Poly(rC)-binding protein 1 (PCBP1) in Bos taurus [Q5E9A3]

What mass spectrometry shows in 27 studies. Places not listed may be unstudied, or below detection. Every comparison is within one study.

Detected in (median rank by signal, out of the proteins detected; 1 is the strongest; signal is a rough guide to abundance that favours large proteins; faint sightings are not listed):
- myoblasts; #180 of 4800 (1 study)
- submandibular gland; #150 of 3100 (1 study)
- MDBK cells; #210 of 3100 (1 study)
- granulosa cells; #260 of 4100 (1 study)
- corpus luteum; #170 of 1700 (1 study)
- MDBK cells (Bos taurus with Caprine alphaherpesvirus 1); #240 of 3100 (1 study)
- endometrial epithelial cells; #180 of 1700 (1 study)
- anterior pituitary; #280 of 3800 (1 study)
- kidney; #340 of 5200 (1 study)
- testis; #400 of 4400 (1 study)
- milk somatic cells; #240 of 1500 (1 study)
- rumen epithelium; #380 of 3000 (1 study)
- skeletal muscle; #230 of 940 (1 study)
- blastocyst; #390 of 2200 (2 studies, 230 to 550)
- arcuate nucleus; #560 of 4300 (1 study)
- cerebral cortex; #330 of 1200 (1 study)
- oocytes; #280 of 700 (2 studies, 190 to 360)
- vitreous humor; #550 of 1200 (1 study)
- longissimus thoracis muscle; #420 of 600 (1 study)
- embryo; #810 of 1700 (1 study)
- 8-12 cell embryo; #930 of 1600 (1 study)
- 4-6 cell embryo; #1000 of 1600 (1 study)

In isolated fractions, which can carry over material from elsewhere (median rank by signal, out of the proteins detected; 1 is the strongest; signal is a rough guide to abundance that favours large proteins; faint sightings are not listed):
- endometrium, decellularized extracellular matrix; #140 of 1900 (1 study)
- oviduct, decellularized extracellular matrix; #170 of 2500 (1 study)
- lens cortex, insoluble fraction; #140 of 1200 (1 study)
- ovarian cortex, decellularized extracellular matrix; #170 of 1900 (1 study)
- vitreous humor, extracellular vesicles; #130 of 970 (1 study)
- ovarian medulla, decellularized extracellular matrix; #230 of 2200 (1 study)
- uterine fluid, extracellular vesicles; #290 of 2100 (1 study)
- BL20 cells, extracellular vesicles (Bos taurus with Theileria annulata); #200 of 810 (1 study)
- lens cortex, soluble fraction; #200 of 710 (1 study)
- heart, mitochondria; #500 of 3500 (1 study)
- rod outer segments, membranes; #650 of 2900 (1 study)

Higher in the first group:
- blastocyst vs 8-12 cell stage — pools of 4 in vivo-developed embryos from Holstein donor cows — 2.4-fold (n=4)

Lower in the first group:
- conventional differentiation medium vs undifferentiated myoblasts in myoblast medium — primary bovine myoblast lines derived from skeletal muscle and expanded in culture — 1.6-fold (n=2)

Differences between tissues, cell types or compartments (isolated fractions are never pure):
- outer cortex region 2 vs inner cortex — insoluble fraction of lens cortex fiber cells from bovine lenses — 1.8-fold higher (n=4)